# Ebf3, Transcription factor COE3, Rattus norvegicus

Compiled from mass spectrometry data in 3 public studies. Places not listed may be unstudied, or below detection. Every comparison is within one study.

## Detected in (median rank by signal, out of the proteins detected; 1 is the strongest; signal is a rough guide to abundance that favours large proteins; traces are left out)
* spinal cord [#3800 of 7100 (1 study)]
* bone marrow mesenchymal stromal cells [#4500 of 7300 (1 study)]
* INS-1E cells [#5500 of 10000 (1 study)]

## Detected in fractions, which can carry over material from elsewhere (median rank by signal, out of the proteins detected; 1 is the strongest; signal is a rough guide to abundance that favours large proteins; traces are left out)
* INS-1E cells, nucleus [#2700 of 9300 (1 study)]

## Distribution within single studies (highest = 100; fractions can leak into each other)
* fractions of INS-1E cells: nucleus 100, membranes 49, whole 26, cytoplasm 6

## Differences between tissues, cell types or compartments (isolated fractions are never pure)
* cytoplasm vs total lysate, in Rattus norvegicus INS-1E cells: 6.5-fold lower (n=3)
* membrane fraction vs total lysate, in Rattus norvegicus INS-1E cells: 1.6-fold higher (n=3)
* nucleus vs total lysate, in Rattus norvegicus INS-1E cells: 3.6-fold higher (n=3)